# gopc Golgi-associated PDZ and coiled-coil motif-containing protein, Danio rerio

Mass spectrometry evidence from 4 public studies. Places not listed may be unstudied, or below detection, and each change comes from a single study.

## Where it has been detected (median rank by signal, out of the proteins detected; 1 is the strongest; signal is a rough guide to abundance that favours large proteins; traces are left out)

- embryo  no. 1800 of 3800 (1 study)
- PAC2 cells  no. 2300 of 6400 (1 study)
- ventricle  no. 3100 of 5000 (1 study)
- atrium  no. 3400 of 5300 (1 study)
- larval trunk  no. 3800 of 5700 (1 study)